**Long-chain-alcohol oxidase FAO1 (FAO1), Arabidopsis thaliana**

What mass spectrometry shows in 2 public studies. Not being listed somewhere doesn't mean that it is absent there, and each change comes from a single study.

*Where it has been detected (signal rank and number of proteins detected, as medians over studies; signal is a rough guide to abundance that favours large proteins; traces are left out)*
  seed; no. 3100 of 7800 (1 study)

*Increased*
  Cvi-0 vs Col-0, imbibed seeds, monosomal fraction — seeds of Arabidopsis thaliana accession Cvi-0 vs seeds of Arabidopsis thaliana accession Col-0 — 4.5-fold (n=3)
  Cvi-0 vs Col-0, imbibed seeds, polysomal fraction — seeds of Arabidopsis thaliana accession Cvi-0 vs seeds of Arabidopsis thaliana accession Col-0 — 1.8-fold (n=3)

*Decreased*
  imbibed (48 h) vs after-ripened seeds, monosomal fraction — seeds of Arabidopsis thaliana accession Col-0 — 6.1-fold (n=3)